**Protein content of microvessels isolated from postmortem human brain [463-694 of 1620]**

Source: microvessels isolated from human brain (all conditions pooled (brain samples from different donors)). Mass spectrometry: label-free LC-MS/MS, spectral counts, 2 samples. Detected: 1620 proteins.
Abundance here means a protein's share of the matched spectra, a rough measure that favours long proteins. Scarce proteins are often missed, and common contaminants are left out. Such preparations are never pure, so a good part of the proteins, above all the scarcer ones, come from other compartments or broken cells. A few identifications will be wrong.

| gene | description | abundance (%) | detected in | annotated in |
| --- | --- | --- | --- | --- |
| SYNE2 | Nesprin-2 | 0.055 | 2/2 | nucleus and sarcoplasmic reticulum membrane |
| NDUFB9 | NADH dehydrogenase [ubiquinone] 1 beta subcomplex subunit 9 | 0.055 | 2/2 | mitochondrion |
| PPIB | Peptidyl-prolyl cis-trans isomerase B | 0.055 | 2/2 | virion and endoplasmic reticulum |
| CPZ | Carboxypeptidase Z | 0.054 | 1/2 | secreted and extracellular space |
| FASN | Fatty acid synthase | 0.053 | 2/2 | cytoplasm and melanosome |
| PPIA | Peptidyl-prolyl cis-trans isomerase A | 0.052 | 2/2 | cytoplasm and secreted |
| COMT | Catechol O-methyltransferase | 0.052 | 2/2 | cytoplasm and cell membrane |
| VPS35 | Vacuolar protein sorting-associated protein 35 | 0.052 | 2/2 | cytoplasm and membrane |
| PTGDS | Prostaglandin-H2 D-isomerase | 0.052 | 2/2 | rough endoplasmic reticulum and nucleus |
| APOB | Apolipoprotein B-100 | 0.052 | 2/2 | cytoplasm and secreted |
| PRKCSH | Glucosidase 2 subunit beta | 0.052 | 2/2 | endoplasmic reticulum |
| ATL1 | Atlastin-1 | 0.052 | 2/2 | endoplasmic reticulum and Golgi |
| CDC42BPB | Serine/threonine-protein kinase MRCK beta | 0.052 | 2/2 | cytoplasm and cell membrane |
| PDHB | Pyruvate dehydrogenase E1 component subunit beta, mitochondrial | 0.052 | 2/2 | mitochondrion |
| CHD4 | Chromodomain-helicase-DNA-binding protein 4 | 0.052 | 2/2 | nucleus and cytoplasm |
| SFXN3 | Sideroflexin-3 | 0.052 | 2/2 | mitochondrion |
| RPS6 | Small ribosomal subunit protein eS6 | 0.052 | 2/2 | cytoplasm and nucleus |
| GNB1 | Guanine nucleotide-binding protein G(I)/G(S)/G(T) subunit beta-1 | 0.052 | 2/2 |  |
| RPL13 | Large ribosomal subunit protein eL13 | 0.052 | 2/2 | cytoplasm |
| CRTAC1 | Cartilage acidic protein 1 | 0.052 | 2/2 | secreted and extracellular space |
| LMAN1 | Protein ERGIC-53 | 0.052 | 2/2 | endoplasmic reticulum and Golgi |
| PDGFRB | Platelet-derived growth factor receptor beta | 0.052 | 2/2 | cell membrane and cytoplasmic vesicle |
| WDR1 | WD repeat-containing protein 1 | 0.052 | 2/2 | cytoplasm and cytoskeleton |
| RPS6KA5 | Ribosomal protein S6 kinase alpha-5 | 0.052 | 2/2 | nucleus and cytoplasm |
| MMRN2 | Multimerin-2 | 0.052 | 2/2 | secreted and extracellular space |
| PLCB1 | 1-phosphatidylinositol 4,5-bisphosphate phosphodiesterase beta-1 | 0.052 | 2/2 | nucleus and cytoplasm |
| ATP6V1A | V-type proton ATPase catalytic subunit A | 0.052 | 2/2 | cytoplasm and cytosol |
| ATP6V0A1 | V-type proton ATPase 116 kDa subunit a 1 | 0.052 | 2/2 | cytoplasmic vesicle and clathrin-coated vesicle membrane |
| PDLIM7 | PDZ and LIM domain protein 7 | 0.052 | 2/2 | cytoplasm and cytoskeleton |
| COX5B | Cytochrome c oxidase subunit 5B, mitochondrial | 0.052 | 2/2 | mitochondrion |
| LMNB1 | Lamin-B1 | 0.052 | 2/2 | nucleus |
| RPL14 | Large ribosomal subunit protein eL14 | 0.052 | 2/2 | cytoplasm |
| PSMC3 | 26S proteasome regulatory subunit 6A | 0.052 | 2/2 | cytoplasm and nucleus |
| DDB1 | DNA damage-binding protein 1 | 0.052 | 2/2 | cytoplasm and nucleus |
| PSMC6 | 26S proteasome regulatory subunit 10B | 0.052 | 2/2 | cytoplasm and nucleus |
| COPA | Coatomer subunit alpha | 0.052 | 2/2 | cytoplasm and Golgi |
| LONP1 | Lon protease homolog, mitochondrial | 0.052 | 2/2 | mitochondrion |
| CCT4 | T-complex protein 1 subunit delta | 0.052 | 2/2 | cytoplasm and melanosome |
| CCT6A | T-complex protein 1 subunit zeta | 0.052 | 2/2 | cytoplasm |
| ANXA5 | Annexin A5 | 0.052 | 2/2 |  |
| RALY | RNA-binding protein Raly | 0.051 | 2/2 | nucleus |
| PSMC2 | 26S proteasome regulatory subunit 7 | 0.051 | 2/2 | cytoplasm |
| CAMKV | CaM kinase-like vesicle-associated protein | 0.051 | 2/2 | cell membrane and cytoplasmic vesicle membrane |
| LAMC3 | Laminin subunit gamma-3 | 0.051 | 2/2 | secreted and extracellular space |
| GPI | Glucose-6-phosphate isomerase | 0.049 | 2/2 | cytoplasm and secreted |
| CAPN1 | Calpain-1 catalytic subunit | 0.049 | 2/2 | cytoplasm and cell membrane |
| VPS4A | Vacuolar protein sorting-associated protein 4A | 0.049 | 2/2 | late endosome membrane and midbody |
| SERPINH1 | Serpin H1 | 0.048 | 2/2 | endoplasmic reticulum |
| RPL15 | Large ribosomal subunit protein eL15 | 0.048 | 2/2 | cytoplasm |
| EIF3A | Eukaryotic translation initiation factor 3 subunit A | 0.048 | 2/2 | cytoplasm |
| RPL12 | Large ribosomal subunit protein uL11 | 0.048 | 2/2 | cytoplasm |
| PCBP1 | Poly(rC)-binding protein 1 | 0.048 | 2/2 | nucleus and cytoplasm |
| COPB2 | Coatomer subunit beta' | 0.048 | 2/2 | cytoplasm and cytosol |
| LIMS1 | LIM and senescent cell antigen-like-containing domain protein 1 | 0.048 | 2/2 | cell junction and focal adhesion |
| ITGAV | Integrin alpha-V | 0.048 | 2/2 | cell membrane and cell junction |
| LPP | Lipoma-preferred partner | 0.048 | 2/2 | nucleus and cytoplasm |
| MOGS | Mannosyl-oligosaccharide glucosidase | 0.048 | 2/2 | endoplasmic reticulum |
| TUBB2A | Tubulin beta-2A chain | 0.048 | 2/2 | cytoplasm and cytoskeleton |
| STAT3 | Signal transducer and activator of transcription 3 | 0.048 | 2/2 | cytoplasm and nucleus |
| GPD2 | Glycerol-3-phosphate dehydrogenase, mitochondrial | 0.048 | 2/2 | mitochondrion |
| DMD | Dystrophin | 0.048 | 2/2 | cell membrane and sarcolemma |
| DNM1L | Dynamin-1-like protein | 0.048 | 2/2 | cytoplasm and cytosol |
| CTNND1 | Catenin delta-1 | 0.048 | 2/2 | cell junction and adherens junction |
| SURF4 | Surfeit locus protein 4 | 0.048 | 2/2 | endoplasmic reticulum and Golgi |
| PODXL | Podocalyxin | 0.048 | 2/2 | apical cell membrane and cell projection |
| TAGLN2 | Transgelin-2 | 0.048 | 2/2 |  |
| RAP1B | Ras-related protein Rap-1b | 0.048 | 2/2 | cell membrane and cytoplasm |
| TESC | Calcineurin B homologous protein 3 | 0.048 | 2/2 | nucleus and cytoplasm |
| NDUFA8 | NADH dehydrogenase [ubiquinone] 1 alpha subcomplex subunit 8 | 0.048 | 2/2 | mitochondrion |
| ANP32A | Acidic leucine-rich nuclear phosphoprotein 32 family member A | 0.048 | 2/2 | nucleus and cytoplasm |
| MACF1 | Microtubule-actin cross-linking factor 1, isoforms 1/2/3/4/5 | 0.048 | 2/2 | cytoplasm and cytoskeleton |
| ENTPD1 | Ectonucleoside triphosphate diphosphohydrolase 1 | 0.048 | 2/2 | membrane and caveola |
| GNA11 | Guanine nucleotide-binding protein subunit alpha-11 | 0.048 | 2/2 | cell membrane and cytoplasm |
| LNPEP | Leucyl-cystinyl aminopeptidase | 0.048 | 2/2 | cell membrane and secreted |
| CALM1 | Calmodulin-1 | 0.048 | 2/2 | cytoplasm and cytoskeleton |
| VAT1 | Synaptic vesicle membrane protein VAT-1 homolog | 0.048 | 2/2 | cytoplasm and mitochondrion |
| RPS8 | Small ribosomal subunit protein eS8 | 0.048 | 2/2 | cytoplasm and membrane |
| CALD1 | Caldesmon | 0.048 | 2/2 | cytoplasm and cytoskeleton |
| PPP1R7 | Protein phosphatase 1 regulatory subunit 7 | 0.048 | 2/2 | nucleus |
| PI4KA | Phosphatidylinositol 4-kinase alpha | 0.048 | 2/2 | cytoplasm and cell membrane |
| SEPTIN9 | Septin-9 | 0.048 | 2/2 | cytoplasm and cytoskeleton |
| USP7 | Ubiquitin carboxyl-terminal hydrolase 7 | 0.048 | 2/2 | nucleus and cytoplasm |
| ABCG2 | Broad substrate specificity ATP-binding cassette transporter ABCG2 | 0.048 | 2/2 | cell membrane and apical cell membrane |
| SNAP25 | Synaptosomal-associated protein 25 | 0.047 | 2/2 | cytoplasm and perinuclear region |
| HLA-B | HLA class I histocompatibility antigen, B alpha chain | 0.047 | 2/2 | cell membrane and endoplasmic reticulum |
| COL21A1 | Collagen alpha-1(XXI) chain | 0.045 | 2/2 | secreted and extracellular space |
| EZR | Ezrin | 0.045 | 2/2 | apical cell membrane and cell projection |
| EIF5A | Eukaryotic translation initiation factor 5A-1 | 0.045 | 2/2 | cytoplasm and nucleus |
| NUMA1 | Nuclear mitotic apparatus protein 1 | 0.045 | 2/2 | nucleus and nucleoplasm |
| RAB6A | Ras-related protein Rab-6A | 0.045 | 2/2 | Golgi and cytoplasmic vesicle |
| DCTN1 | Dynactin subunit 1 | 0.045 | 2/2 | cytoplasm and cytoskeleton |
| EIF2AK2 | Interferon-induced, double-stranded RNA-activated protein kinase | 0.045 | 2/2 | cytoplasm and nucleus |
| HSD17B4 | Peroxisomal multifunctional enzyme type 2 | 0.045 | 2/2 | peroxisome |
| TXNDC5 | Thioredoxin domain-containing protein 5 | 0.045 | 2/2 | endoplasmic reticulum |
| SDHA | Succinate dehydrogenase [ubiquinone] flavoprotein subunit, mitochondrial | 0.045 | 2/2 | mitochondrion |
| SDCBP | Syntenin-1 | 0.044 | 2/2 | cell junction and focal adhesion |
| PRDX3 | Thioredoxin-dependent peroxide reductase, mitochondrial | 0.044 | 2/2 | mitochondrion and cytoplasm |
| PEBP1 | Phosphatidylethanolamine-binding protein 1 | 0.044 | 2/2 | cytoplasm |
| NDUFA5 | NADH dehydrogenase [ubiquinone] 1 alpha subcomplex subunit 5 | 0.044 | 2/2 | mitochondrion |
| MYL9 | Myosin regulatory light polypeptide 9 | 0.044 | 2/2 | cytoplasm and cytoskeleton |
| HNRNPH3 | Heterogeneous nuclear ribonucleoprotein H3 | 0.044 | 2/2 | nucleus |
| TJP2 | Tight junction protein 2 | 0.044 | 2/2 | cell junction and adherens junction |
| PHYHIP | Phytanoyl-CoA hydroxylase-interacting protein | 0.044 | 2/2 |  |
| RPS16 | Small ribosomal subunit protein uS9 | 0.044 | 2/2 | cytoplasm and nucleus |
| PDIA6 | Protein disulfide-isomerase A6 | 0.044 | 2/2 | endoplasmic reticulum and cell membrane |
| SKP1 | S-phase kinase-associated protein 1 | 0.044 | 2/2 |  |
| DNAJA2 | DnaJ homolog subfamily A member 2 | 0.044 | 2/2 | membrane |
| ACTR3 | Actin-related protein 3 | 0.044 | 2/2 | cytoplasm and cytoskeleton |
| STING1 | Stimulator of interferon genes protein | 0.044 | 2/2 | endoplasmic reticulum and cytoplasm |
| RPS3A | Small ribosomal subunit protein eS1 | 0.044 | 2/2 | cytoplasm and nucleus |
| NME2P1 | Putative nucleoside diphosphate kinase | 0.044 | 2/2 |  |
| ASPH | Aspartyl/asparaginyl beta-hydroxylase | 0.044 | 2/2 | endoplasmic reticulum and sarcoplasmic reticulum membrane |
| TMED9 | Transmembrane emp24 domain-containing protein 9 | 0.044 | 2/2 | endoplasmic reticulum and Golgi |
| SLC25A11 | Mitochondrial 2-oxoglutarate/malate carrier protein | 0.044 | 2/2 | mitochondrion |
| TMEM109 | Voltage-gated monoatomic cation channel TMEM109 | 0.044 | 2/2 | nucleus and endoplasmic reticulum |
| CAPZB | F-actin-capping protein subunit beta | 0.044 | 2/2 | cytoplasm and cytoskeleton |
| RPL18 | Large ribosomal subunit protein eL18 | 0.044 | 2/2 | cytoplasm and cytosol |
| UFL1 | E3 UFM1-protein ligase 1 | 0.044 | 2/2 | endoplasmic reticulum and cytoplasm |
| VAPA | Vesicle-associated membrane protein-associated protein A | 0.044 | 2/2 | endoplasmic reticulum and cell membrane |
| RPS24 | Small ribosomal subunit protein eS24 | 0.044 | 2/2 | cytoplasm and nucleus |
| SLC25A4 | ADP/ATP translocase 1 | 0.044 | 2/2 | mitochondrion and membrane |
| RPS25 | Small ribosomal subunit protein eS25 | 0.044 | 2/2 | cytoplasm |
| MT-CO2 | Cytochrome c oxidase subunit 2 | 0.044 | 2/2 | mitochondrion |
| NDUFS5 | NADH dehydrogenase [ubiquinone] iron-sulfur protein 5 | 0.044 | 2/2 | mitochondrion |
| ALPL | Alkaline phosphatase, tissue-nonspecific isozyme | 0.044 | 2/2 | cell membrane and extracellular vesicle membrane |
| SLC12A2 | Solute carrier family 12 member 2 | 0.044 | 2/2 | basolateral cell membrane |
| MAPRE1 | Microtubule-associated protein RP/EB family member 1 | 0.044 | 2/2 | cytoplasm and cytoskeleton |
| ALDH2 | Aldehyde dehydrogenase, mitochondrial | 0.044 | 2/2 | mitochondrion |
| SRSF4 | Serine/arginine-rich splicing factor 4 | 0.044 | 2/2 | nucleus |
| ANK2 | Ankyrin-2 | 0.044 | 2/2 | cytoplasm and cytoskeleton |
| SLC6A1 | Sodium- and chloride-dependent GABA transporter 1 | 0.044 | 2/2 | cell membrane and presynapse |
| STX1A | Syntaxin-1A | 0.044 | 2/2 | cytoplasmic vesicle and secretory vesicle |
| ATP5MG | ATP synthase F(0) complex subunit g, mitochondrial | 0.044 | 2/2 | mitochondrion |
| SYP | Synaptophysin | 0.044 | 2/2 | cytoplasmic vesicle and secretory vesicle |
| USP9X | Ubiquitin carboxyl-terminal hydrolase 9X | 0.044 | 2/2 | cytoplasm and cytosol |
| ITGB4 | Integrin beta-4 | 0.044 | 2/2 | cell membrane and cell junction |
| SMOC1 | SPARC-related modular calcium-binding protein 1 | 0.042 | 1/2 | secreted and extracellular space |
| ANK1 | Ankyrin-1 | 0.042 | 1/2 | cytoplasm and cytoskeleton |
| CST3 | Cystatin-C | 0.042 | 2/2 | secreted |
| AKR1C1 | Aldo-keto reductase family 1 member C1 | 0.042 | 2/2 | cytoplasm and cytosol |
| TNR | Tenascin-R | 0.041 | 2/2 | secreted and extracellular space |
| PSMC1 | 26S proteasome regulatory subunit 4 | 0.041 | 2/2 | cytoplasm and nucleus |
| MDK | Midkine | 0.041 | 2/2 | secreted |
| PGK1 | Phosphoglycerate kinase 1 | 0.041 | 2/2 | cytoplasm and cytosol |
| RPL18A | Large ribosomal subunit protein eL20 | 0.041 | 2/2 | cytoplasm |
| GET3 | ATPase GET3 | 0.041 | 2/2 | cytoplasm and endoplasmic reticulum |
| ACTR2 | Actin-related protein 2 | 0.041 | 2/2 | cytoplasm and cytoskeleton |
| MARS1 | Methionine--tRNA ligase, cytoplasmic | 0.041 | 2/2 | cytoplasm and cytosol |
| SART3 | Spliceosome associated factor 3, U4/U6 recycling protein | 0.041 | 2/2 | nucleus and nucleoplasm |
| AARS1 | Alanine--tRNA ligase, cytoplasmic | 0.041 | 2/2 | cytoplasm and nucleus |
| JUP | Junction plakoglobin | 0.041 | 2/2 | cell junction and adherens junction |
| RTN4 | Reticulon-4 | 0.041 | 2/2 | endoplasmic reticulum and cell membrane |
| EHD4 | EH domain-containing protein 4 | 0.041 | 2/2 | early endosome membrane and recycling endosome membrane |
| RAN | GTP-binding nuclear protein Ran | 0.041 | 2/2 | nucleus and cytoplasm |
| RMDN3 | Regulator of microtubule dynamics protein 3 | 0.041 | 2/2 | mitochondrion and cytoplasm |
| NDUFV1 | NADH dehydrogenase [ubiquinone] flavoprotein 1, mitochondrial | 0.041 | 2/2 | mitochondrion |
| CYCS | Cytochrome c | 0.041 | 2/2 | mitochondrion |
| DYNLL1 | Dynein light chain 1, cytoplasmic | 0.041 | 2/2 | cytoplasm and cytoskeleton |
| TPI1 | Triosephosphate isomerase | 0.041 | 2/2 | cytoplasm |
| FBLL1 | RNA 2'-O-methyltransferase FBLL1 | 0.041 | 2/2 | nucleus and nucleolus |
| COX4I1 | Cytochrome c oxidase subunit 4 isoform 1, mitochondrial | 0.041 | 2/2 | mitochondrion |
| CD82 | CD82 antigen | 0.041 | 2/2 | cell membrane and cytoplasmic vesicle |
| SEC31A | Protein transport protein Sec31A | 0.041 | 2/2 | cytoplasm and cytoplasmic vesicle |
| NDUFA12 | NADH dehydrogenase [ubiquinone] 1 alpha subcomplex subunit 12 | 0.041 | 2/2 | mitochondrion |
| RALA | Ras-related protein Ral-A | 0.041 | 2/2 | cell membrane and cleavage furrow |
| CD47 | Leukocyte surface antigen CD47 | 0.041 | 2/2 | cell membrane |
| ERLIN2 | Erlin-2 | 0.041 | 2/2 | endoplasmic reticulum |
| TPM1 | Tropomyosin alpha-1 chain | 0.041 | 2/2 | cytoplasm and cytoskeleton |
| TMX4 | Thioredoxin-related transmembrane protein 4 | 0.041 | 2/2 | nucleus and endoplasmic reticulum |
| HNRNPDL | Heterogeneous nuclear ribonucleoprotein D-like | 0.041 | 2/2 | nucleus and cytoplasm |
| CDS2 | Phosphatidate cytidylyltransferase 2 | 0.041 | 2/2 | endoplasmic reticulum |
| RTN1 | Reticulon-1 | 0.041 | 2/2 | endoplasmic reticulum and Golgi |
| TFAM | Transcription factor A, mitochondrial | 0.041 | 2/2 | mitochondrion |
| SLC44A2 | Choline transporter-like protein 2 | 0.041 | 2/2 | cell membrane and mitochondrion |
| PECAM1 | Platelet endothelial cell adhesion molecule | 0.041 | 2/2 | cell membrane and membrane raft |
| YES1 | Tyrosine-protein kinase Yes | 0.041 | 2/2 | cell membrane and cytoplasm |
| EIF3CL | Eukaryotic translation initiation factor 3 subunit C-like protein | 0.041 | 2/2 | cytoplasm |
| LDHA | L-lactate dehydrogenase A chain | 0.041 | 2/2 | cytoplasm |
| ADD3 | Gamma-adducin | 0.041 | 2/2 | cytoplasm and cytoskeleton |
| DPYSL3 | Dihydropyrimidinase-related protein 3 | 0.041 | 2/2 | cytoplasm and cell projection |
| PRPF6 | Pre-mRNA-processing factor 6 | 0.041 | 2/2 | nucleus and nucleoplasm |
| SCP2 | Sterol carrier protein 2 | 0.041 | 2/2 | peroxisome and cytoplasm |
| CKMT1A | Creatine kinase U-type, mitochondrial | 0.041 | 2/2 | mitochondrion |
| TLN2 | Talin-2 | 0.041 | 2/2 | cytoplasm and cell junction |
| RPL3 | Large ribosomal subunit protein uL3 | 0.04 | 2/2 | nucleus and nucleolus |
| ELN | Elastin | 0.04 | 2/2 | secreted and extracellular space |
| HSD17B12 | Very-long-chain 3-oxoacyl-CoA reductase | 0.04 | 2/2 | endoplasmic reticulum |
| SLC4A4 | Electrogenic sodium bicarbonate cotransporter 1 | 0.04 | 2/2 | basolateral cell membrane and cell membrane |
| THRAP3 | Thyroid hormone receptor-associated protein 3 | 0.04 | 2/2 | nucleus and nucleoplasm |
| BCAP31 | B-cell receptor-associated protein 31 | 0.04 | 2/2 | endoplasmic reticulum |
| PDHA1 | Pyruvate dehydrogenase E1 component subunit alpha, somatic form, mitochondrial | 0.04 | 2/2 | mitochondrion |
| SEC23A | Protein transport protein Sec23A | 0.04 | 2/2 | cytoplasmic vesicle and copii-coated vesicle membrane |
| SMARCA2 | SWI/SNF-related matrix-associated actin-dependent regulator of chromatin subfamily A member 2 | 0.04 | 2/2 | nucleus |
| LASP1 | LIM and SH3 domain protein 1 | 0.04 | 2/2 | cytoplasm and cell cortex |
| ATIC | Bifunctional purine biosynthesis protein ATIC | 0.038 | 2/2 | cytoplasm and cytosol |
| CALU | Calumenin | 0.038 | 2/2 | endoplasmic reticulum and Golgi |
| TRIM2 | Tripartite motif-containing protein 2 | 0.038 | 2/2 | cytoplasm |
| YWHAQ | 14-3-3 protein theta | 0.038 | 2/2 | cytoplasm |
| MFGE8 | Lactadherin | 0.037 | 2/2 | membrane and secreted |
| SAMM50 | Sorting and assembly machinery component 50 homolog | 0.037 | 2/2 | mitochondrion and cytoplasm |
| UPF1 | Regulator of nonsense transcripts 1 | 0.037 | 2/2 | cytoplasm and p-body |
| THBS1 | Thrombospondin-1 | 0.037 | 2/2 | secreted and cell surface |
| NOMO1 | BOS complex subunit NOMO1 | 0.037 | 2/2 | endoplasmic reticulum |
| LARS1 | Leucine--tRNA ligase, cytoplasmic | 0.037 | 2/2 | cytoplasm |
| AP2A2 | AP-2 complex subunit alpha-2 | 0.037 | 2/2 | cell membrane and membrane |
| RPLP2 | Large ribosomal subunit protein P2 | 0.037 | 2/2 |  |
| RPS15A | Small ribosomal subunit protein uS8 | 0.037 | 2/2 | cytoplasm and nucleus |
| EIF5 | Eukaryotic translation initiation factor 5 | 0.037 | 2/2 | cytoplasm |
| RAB2A | Ras-related protein Rab-2A | 0.037 | 2/2 | endoplasmic reticulum and melanosome |
| CDC37 | Hsp90 co-chaperone Cdc37 | 0.037 | 2/2 | cytoplasm |
| NDUFS8 | NADH dehydrogenase [ubiquinone] iron-sulfur protein 8, mitochondrial | 0.037 | 2/2 | mitochondrion |
| PSMC5 | 26S proteasome regulatory subunit 8 | 0.037 | 2/2 | cytoplasm and nucleus |
| DLAT | Dihydrolipoyllysine-residue acetyltransferase component of pyruvate dehydrogenase complex, mitochondrial | 0.037 | 2/2 | mitochondrion |
| DDX6 | Probable ATP-dependent RNA helicase DDX6 | 0.037 | 2/2 | cytoplasm and p-body |
| TF | Serotransferrin | 0.037 | 2/2 | secreted |
| OCLN | Occludin | 0.037 | 2/2 | cell membrane and cell junction |
| RPL7A | Large ribosomal subunit protein eL8 | 0.037 | 2/2 | cytoplasm |
| RPL6 | Large ribosomal subunit protein eL6 | 0.037 | 2/2 | cytoplasm and cytosol |
| SCARB2 | Lysosome membrane protein 2 | 0.037 | 2/2 | lysosome |
| RPL11 | Large ribosomal subunit protein uL5 | 0.037 | 2/2 | nucleus and nucleolus |
| OCIAD1 | OCIA domain-containing protein 1 | 0.037 | 2/2 | endosome |
| SEPTIN8 | Septin-8 | 0.037 | 2/2 | cytoplasm and cytoskeleton |
| HNRNPUL1 | Heterogeneous nuclear ribonucleoprotein U-like protein 1 | 0.037 | 2/2 | nucleus |
| CPNE6 | Copine-6 | 0.037 | 2/2 | cytoplasm and cell membrane |
| SULT1A1 | Sulfotransferase 1A1 | 0.037 | 2/2 | cytoplasm |
| OXSR1 | Serine/threonine-protein kinase OSR1 | 0.037 | 2/2 | cytoplasm |
| ATP5PO | ATP synthase peripheral stalk subunit OSCP, mitochondrial | 0.037 | 2/2 | mitochondrion |
| RPS19 | Small ribosomal subunit protein eS19 | 0.037 | 2/2 | cytoplasm and nucleus |
| LAMP2 | Lysosome-associated membrane glycoprotein 2 | 0.037 | 2/2 | lysosome and endosome membrane |
| RAP2A | Ras-related protein Rap-2a | 0.037 | 2/2 | midbody and cell projection |
| FTL | Ferritin light chain | 0.037 | 2/2 | cytoplasmic vesicle and autophagosome |
| COL15A1 | Collagen alpha-1(XV) chain | 0.037 | 2/2 | secreted and extracellular space |